**Mycobacterium tuberculosis tsf – Elongation factor Ts**

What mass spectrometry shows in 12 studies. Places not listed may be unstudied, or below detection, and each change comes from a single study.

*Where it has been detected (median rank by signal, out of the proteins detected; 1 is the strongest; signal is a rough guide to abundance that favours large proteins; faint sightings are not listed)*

cultured cells  no. 94 of 2000 (11 studies, middle half 76 to 120)

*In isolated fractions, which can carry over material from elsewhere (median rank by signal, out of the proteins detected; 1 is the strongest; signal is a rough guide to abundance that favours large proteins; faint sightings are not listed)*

cultured cells, culture medium  no. 55 of 760 (2 studies, 29 to 81)

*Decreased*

acid stress pH 4.5 vs pH 6.5, in culture filtrate of Mycobacterium tuberculosis clinical isolate S169 cultures: 3.7-fold (n=3)